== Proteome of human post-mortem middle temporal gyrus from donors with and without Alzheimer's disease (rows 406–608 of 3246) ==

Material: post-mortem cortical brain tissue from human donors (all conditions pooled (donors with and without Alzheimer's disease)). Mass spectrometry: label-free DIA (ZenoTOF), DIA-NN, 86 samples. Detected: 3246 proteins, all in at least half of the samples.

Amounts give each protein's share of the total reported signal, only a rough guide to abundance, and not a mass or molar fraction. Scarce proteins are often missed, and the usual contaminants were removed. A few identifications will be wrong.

  ADD3 (Gamma-adducin) [Q9UEY8]	0.036%
  VDAC2 (Non-selective voltage-gated ion channel VDAC2) [P45880]	0.036%
  CLTA (Clathrin light chain A) [P09496]	0.036%
  GNG2 (Guanine nucleotide-binding protein G(I)/G(S)/G(O) subunit gamma-2) [P59768]	0.036%
  GNG3 (Guanine nucleotide-binding protein G(I)/G(S)/G(O) subunit gamma-3) [P63215]	0.036%
  SYNGR3 (Synaptogyrin-3) [O43761]	0.036%
  ACTR1A (Alpha-centractin) [P61163]	0.036%
  CCT7 (T-complex protein 1 subunit eta) [Q99832]	0.035%
  CPLX2 (Complexin-2) [Q6PUV4]	0.035%
  NDUFB10 (NADH dehydrogenase [ubiquinone] 1 beta subcomplex subunit 10) [O96000]	0.035%
  DNM3 (Dynamin-3) [Q9UQ16]	0.035%
  STIP1 (Stress-induced-phosphoprotein 1) [P31948]	0.035%
  DNM1L (Dynamin-1-like protein) [O00429]	0.035%
  PSMA4 (Proteasome subunit alpha type-4) [P25789]	0.035%
  GNAS (Guanine nucleotide-binding protein G(s) subunit alpha isoforms short) [P63092]	0.035%
  RAB5C (Ras-related protein Rab-5C) [P51148]	0.035%
  ARPC3 (Actin-related protein 2/3 complex subunit 3) [O15145]	0.035%
  RPN1 (Dolichyl-diphosphooligosaccharide--protein glycosyltransferase subunit 1) [P04843]	0.035%, found in 82 of 86
  MAG (Myelin-associated glycoprotein) [P20916]	0.035%
  ANXA7 (Annexin A7) [P20073]	0.034%
  PSMC6 (26S proteasome regulatory subunit 10B) [P62333]	0.034%
  EEF2 (Elongation factor 2) [P13639]	0.034%
  PCYOX1 (Prenylcysteine oxidase 1) [Q9UHG3]	0.034%
  NDUFA2 (NADH dehydrogenase [ubiquinone] 1 alpha subcomplex subunit 2) [O43678]	0.034%
  RPL27A (Large ribosomal subunit protein uL15) [P46776]	0.034%
  MAOB (Amine oxidase [flavin-containing] B) [P27338]	0.034%
  OPCML (Opioid-binding protein/cell adhesion molecule) [Q14982]	0.034%
  SFPQ (Splicing factor, proline- and glutamine-rich) [P23246]	0.034%
  OTUB1 (Ubiquitin thioesterase OTUB1) [Q96FW1]	0.034%
  LGI1 (Leucine-rich glioma-inactivated protein 1) [O95970]	0.034%
  C1QBP (Complement component 1 Q subcomponent-binding protein, mitochondrial) [Q07021]	0.034%
  CADM2 (Cell adhesion molecule 2) [Q8N3J6]	0.034%
  HADH (Hydroxyacyl-coenzyme A dehydrogenase, mitochondrial) [Q16836]	0.034%
  DLAT (Dihydrolipoyllysine-residue acetyltransferase component of pyruvate dehydrogenase complex, mitochondrial) [P10515]	0.034%
  ATP6V1C1 (V-type proton ATPase subunit C 1) [P21283]	0.034%
  SH3GLB2 (Endophilin-B2) [Q9NR46]	0.033%
  RPL26 (Large ribosomal subunit protein uL24) [P61254]	0.033%
  PPIB (Peptidyl-prolyl cis-trans isomerase B) [P23284]	0.033%
  HNRNPR (Heterogeneous nuclear ribonucleoprotein R) [O43390]	0.033%
  MYL6 (Myosin light polypeptide 6) [P60660]	0.033%
  NDRG4 (Protein NDRG4) [Q9ULP0]	0.033%
  HNRNPA3 (Heterogeneous nuclear ribonucleoprotein A3) [P51991]	0.033%
  GSPT1 (Eukaryotic peptide chain release factor GTP-binding subunit ERF3A) [P15170]	0.033%
  RUFY3 (Protein RUFY3) [Q7L099]	0.033%
  NDUFS7 (NADH dehydrogenase [ubiquinone] iron-sulfur protein 7, mitochondrial) [O75251]	0.033%
  PAK1 (Serine/threonine-protein kinase PAK 1) [Q13153]	0.033%
  UQCRQ (Cytochrome b-c1 complex subunit 8) [O14949]	0.033%
  CPNE5 (Copine-5) [Q9HCH3]	0.033%
  CAPZA2 (F-actin-capping protein subunit alpha-2) [P47755]	0.033%
  CCT5 (T-complex protein 1 subunit epsilon) [P48643]	0.033%
  MACROH2A1 (Core histone macro-H2A.1) [O75367]	0.033%
  NDUFA10 (NADH dehydrogenase [ubiquinone] 1 alpha subcomplex subunit 10, mitochondrial) [O95299]	0.033%
  C3 (Complement C3) [P01024]	0.032%
  IMMT (MICOS complex subunit MIC60) [Q16891]	0.032%
  TUBB2B (Tubulin beta-2B chain) [Q9BVA1]	0.032%
  AKR1B1 (Aldo-keto reductase family 1 member B1) [P15121]	0.032%
  GSTP1 (Glutathione S-transferase P) [P09211]	0.032%
  TPPP3 (Tubulin polymerization-promoting protein family member 3) [Q9BW30]	0.032%
  ENOPH1 (Enolase-phosphatase E1) [Q9UHY7]	0.032%
  AKAP12 (A-kinase anchor protein 12) [Q02952]	0.032%
  RPS8 (Small ribosomal subunit protein eS8) [P62241]	0.032%
  NCL (Nucleolin) [P19338]	0.032%
  CCT4 (T-complex protein 1 subunit delta) [P50991]	0.032%
  GNAI1 (Guanine nucleotide-binding protein G(i) subunit alpha-1) [P63096]	0.032%
  ARHGEF7 (Rho guanine nucleotide exchange factor 7) [Q14155]	0.031%
  PHPT1 (14 kDa phosphohistidine phosphatase) [Q9NRX4]	0.031%
  ARL3 (ADP-ribosylation factor-like protein 3) [P36405]	0.031%
  CNTNAP1 (Contactin-associated protein 1) [P78357]	0.031%
  PIP4K2A (Phosphatidylinositol 5-phosphate 4-kinase type-2 alpha) [P48426]	0.031%
  AIFM1 (Apoptosis-inducing factor 1, mitochondrial) [O95831]	0.031%
  CAPZB (F-actin-capping protein subunit beta) [P47756]	0.031%
  FLOT2 (Flotillin-2) [Q14254]	0.031%
  GDA (Guanine deaminase) [Q9Y2T3]	0.031%
  RAB11B (Ras-related protein Rab-11B) [Q15907]	0.031%
  MAP2K1 (Dual specificity mitogen-activated protein kinase kinase 1) [Q02750]	0.031%
  MAP6 (Microtubule-associated protein 6) [Q96JE9]	0.031%
  PRKACA (cAMP-dependent protein kinase catalytic subunit alpha) [P17612]	0.031%
  VAPA (Vesicle-associated membrane protein-associated protein A) [Q9P0L0]	0.031%
  RTN1 (Reticulon-1) [Q16799]	0.031%
  HSPA2 (Heat shock-related 70 kDa protein 2) [P54652]	0.031%
  CTNNB1 (Catenin beta-1) [P35222]	0.031%
  SEPTIN6 (Septin-6) [Q14141]	0.031%
  NAXE (NAD(P)H-hydrate epimerase) [Q8NCW5]	0.031%
  PADI2 (Protein-arginine deiminase type-2) [Q9Y2J8]	0.031%
  EEF1B2 (Elongation factor 1-beta) [P24534]	0.031%
  SLC1A3 (Excitatory amino acid transporter 1) [P43003]	0.03%, found in 85 of 86
  CDC42 (Cell division control protein 42 homolog) [P60953]	0.03%
  CLTB (Clathrin light chain B) [P09497]	0.03%
  SNCG (Gamma-synuclein) [O76070]	0.03%
  AP2A2 (AP-2 complex subunit alpha-2) [O94973]	0.03%
  IGKC (Immunoglobulin kappa constant) [P01834]	0.03%
  ACTR3 (Actin-related protein 3) [P61158]	0.03%
  PCBP2 (Poly(rC)-binding protein 2) [Q15366]	0.03%
  L1CAM (Neural cell adhesion molecule L1) [P32004]	0.03%
  NDUFA12 (NADH dehydrogenase [ubiquinone] 1 alpha subcomplex subunit 12) [Q9UI09]	0.029%
  HSPH1 (Heat shock protein 105 kDa) [Q92598]	0.029%
  FKBP4 (Peptidyl-prolyl cis-trans isomerase FKBP4) [Q02790]	0.029%
  ALDH1L1 (Cytosolic 10-formyltetrahydrofolate dehydrogenase) [O75891]	0.029%
  EEF1G (Elongation factor 1-gamma) [P26641]	0.029%
  RTN3 (Reticulon-3) [O95197]	0.029%
  OGDH (2-oxoglutarate dehydrogenase complex component E1) [Q02218]	0.029%
  NDUFS6 (NADH dehydrogenase [ubiquinone] iron-sulfur protein 6, mitochondrial) [O75380]	0.029%
  G6PD (Glucose-6-phosphate 1-dehydrogenase) [P11413]	0.029%
  ATP2B4 (Plasma membrane calcium-transporting ATPase 4) [P23634]	0.029%
  AUH (Methylglutaconyl-CoA hydratase, mitochondrial) [Q13825]	0.029%
  TOLLIP (Toll-interacting protein) [Q9H0E2]	0.029%
  BSG (Basigin) [P35613]	0.029%
  ME3 (NADP-dependent malic enzyme, mitochondrial) [Q16798]	0.029%
  RPL4 (Large ribosomal subunit protein uL4) [P36578]	0.029%
  MAPRE2 (Microtubule-associated protein RP/EB family member 2) [Q15555]	0.028%
  DLG4 (Disks large homolog 4) [P78352]	0.028%
  TBC1D24 (TBC1 domain family member 24) [Q9ULP9]	0.028%
  STX1A (Syntaxin-1A) [Q16623]	0.028%
  CDC37 (Hsp90 co-chaperone Cdc37) [Q16543]	0.028%
  SIRPA (Tyrosine-protein phosphatase non-receptor type substrate 1) [P78324]	0.028%
  COX6A1 (Cytochrome c oxidase subunit 6A1, mitochondrial) [P12074]	0.028%
  AK5 (Adenylate kinase isoenzyme 5) [Q9Y6K8]	0.028%
  CMPK1 (UMP-CMP kinase) [P30085]	0.028%
  NDUFA7 (NADH dehydrogenase [ubiquinone] 1 alpha subcomplex subunit 7) [O95182]	0.028%
  NONO (Non-POU domain-containing octamer-binding protein) [Q15233]	0.028%
  OXR1 (Oxidation resistance protein 1) [Q8N573]	0.028%
  KHDRBS3 (KH domain-containing, RNA-binding, signal transduction-associated protein 3) [O75525]	0.028%
  MAOA (Amine oxidase [flavin-containing] A) [P21397]	0.028%
  CAP2 (Adenylyl cyclase-associated protein 2) [P40123]	0.028%
  CRIP2 (Cysteine-rich protein 2) [P52943]	0.028%
  SYNGR1 (Synaptogyrin-1) [O43759]	0.028%
  AARS1 (Alanine--tRNA ligase, cytoplasmic) [P49588]	0.027%
  SLC1A2 (Excitatory amino acid transporter 2) [P43004]	0.027%
  NEGR1 (Neuronal growth regulator 1) [Q7Z3B1]	0.027%
  CYC1 (Cytochrome c1, heme protein, mitochondrial) [P08574]	0.027%
  CDK5 (Cyclin-dependent kinase 5) [Q00535]	0.027%
  DCLK1 (Serine/threonine-protein kinase DCLK1) [O15075]	0.027%
  ABI2 (Abl interactor 2) [Q9NYB9]	0.027%
  NAP1L1 (Nucleosome assembly protein 1-like 1) [P55209]	0.027%
  CNRIP1 (CB1 cannabinoid receptor-interacting protein 1) [Q96F85]	0.027%
  RPL27 (Large ribosomal subunit protein eL27) [P61353]	0.027%
  SLC25A3 (Solute carrier family 25 member 3) [Q00325]	0.027%
  PCBP1 (Poly(rC)-binding protein 1) [Q15365]	0.027%
  VPS35 (Vacuolar protein sorting-associated protein 35) [Q96QK1]	0.027%
  PGD (6-phosphogluconate dehydrogenase, decarboxylating) [P52209]	0.027%
  DDX1 (ATP-dependent RNA helicase DDX1) [Q92499]	0.027%
  ASAH1 (Acid ceramidase) [Q13510]	0.027%
  LGALS1 (Galectin-1) [P09382]	0.027%
  PTGES3 (Prostaglandin E synthase 3) [Q15185]	0.027%
  ACTA1 (Actin, alpha skeletal muscle) [P68133]	0.027%
  CAND1 (Cullin-associated NEDD8-dissociated protein 1) [Q86VP6]	0.027%
  CADPS (Calcium-dependent secretion activator 1) [Q9ULU8]	0.027%
  DECR1 (2,4-dienoyl-CoA reductase [(3E)-enoyl-CoA-producing], mitochondrial) [Q16698]	0.027%
  RPL7A (Large ribosomal subunit protein eL8) [P62424]	0.027%
  DCTN1 (Dynactin subunit 1) [Q14203]	0.027%
  BLVRB (Flavin reductase (NADPH)) [P30043]	0.027%
  HNRNPM (Heterogeneous nuclear ribonucleoprotein M) [P52272]	0.027%
  RPL34 (Large ribosomal subunit protein eL34) [P49207]	0.026%
  MAP1LC3B2 (Microtubule-associated protein 1 light chain 3 beta 2) [A6NCE7]	0.026%
  ARHGDIA (Rho GDP-dissociation inhibitor 1) [P52565]	0.026%
  SYNJ1 (Synaptojanin-1) [O43426]	0.026%
  RPL13 (Large ribosomal subunit protein eL13) [P26373]	0.026%
  RPS2 (Small ribosomal subunit protein uS5) [P15880]	0.026%
  RBMX (RNA-binding motif protein, X chromosome) [P38159]	0.026%
  RPS27A (Ubiquitin-ribosomal protein eS31 fusion protein) [P62979]	0.026%
  NUMB (Protein numb homolog) [P49757]	0.026%, found in 79 of 86
  ADH5 (Alcohol dehydrogenase class-3) [P11766]	0.026%
  CAMKV (CaM kinase-like vesicle-associated protein) [Q8NCB2]	0.026%
  NAPG (Gamma-soluble NSF attachment protein) [Q99747]	0.026%
  YWHAQ (14-3-3 protein theta) [P27348]	0.026%
  ACTBL2 (Beta-actin-like protein 2) [Q562R1]	0.026%
  FBXO2 (F-box only protein 2) [Q9UK22]	0.026%
  GSTM2 (Glutathione S-transferase Mu 2) [P28161]	0.026%
  ILF2 (Interleukin enhancer-binding factor 2) [Q12905]	0.026%
  RPS10 (Small ribosomal subunit protein eS10) [P46783]	0.026%
  RPS16 (Small ribosomal subunit protein uS9) [P62249]	0.026%
  AK3 (GTP:AMP phosphotransferase AK3, mitochondrial) [Q9UIJ7]	0.026%
  SRC (Proto-oncogene tyrosine-protein kinase Src) [P12931]	0.026%, found in 85 of 86
  RPS7 (Small ribosomal subunit protein eS7) [P62081]	0.026%
  RPS26 (Small ribosomal subunit protein eS26) [P62854]	0.026%
  COMT (Catechol O-methyltransferase) [P21964]	0.026%, found in 85 of 86
  P4HB (Protein disulfide-isomerase) [P07237]	0.026%
  DNAJC6 (Auxilin) [O75061]	0.025%
  LSAMP (Limbic system-associated membrane protein) [Q13449]	0.025%
  SNX12 (Sorting nexin-12) [Q9UMY4]	0.025%
  FXYD7 (FXYD domain-containing ion transport regulator 7) [P58549]	0.025%
  RPS24 (Small ribosomal subunit protein eS24) [P62847]	0.025%
  APOE (Apolipoprotein E) [P02649]	0.025%
  RPL14 (Large ribosomal subunit protein eL14) [P50914]	0.025%
  PRKAR1A (cAMP-dependent protein kinase type I-alpha regulatory subunit) [P10644]	0.025%
  HP1BP3 (Heterochromatin protein 1-binding protein 3) [Q5SSJ5]	0.025%
  RPSA (Small ribosomal subunit protein uS2) [P08865]	0.025%
  MT-CO2 (Cytochrome c oxidase subunit 2) [P00403]	0.025%
  DCTN3 (Dynactin subunit 3) [O75935]	0.025%
  TRIM2 (Tripartite motif-containing protein 2) [Q9C040]	0.025%
  NDUFC2 (NADH dehydrogenase [ubiquinone] 1 subunit C2) [O95298]	0.025%
  SH3GL3 (Endophilin-A3) [Q99963]	0.025%
  RPL6 (Large ribosomal subunit protein eL6) [Q02878]	0.025%
  GET3 (ATPase GET3) [O43681]	0.025%
  FABP7 (Fatty acid-binding protein, brain) [O15540]	0.025%
  ECH1 (Delta(3,5)-Delta(2,4)-dienoyl-CoA isomerase, mitochondrial) [Q13011]	0.025%
  APOA1 (Apolipoprotein A-I) [P02647]	0.024%, found in 85 of 86
  RTN4 (Reticulon-4) [Q9NQC3]	0.024%
  PPT1 (Palmitoyl-protein thioesterase 1) [P50897]	0.024%
  CYFIP2 (Cytoplasmic FMR1-interacting protein 2) [Q96F07]	0.024%
  MYH10 (Myosin-10) [P35580]	0.024%
  MATR3 (Matrin-3) [P43243]	0.024%
  HAGH (Hydroxyacylglutathione hydrolase, mitochondrial) [Q16775]	0.024%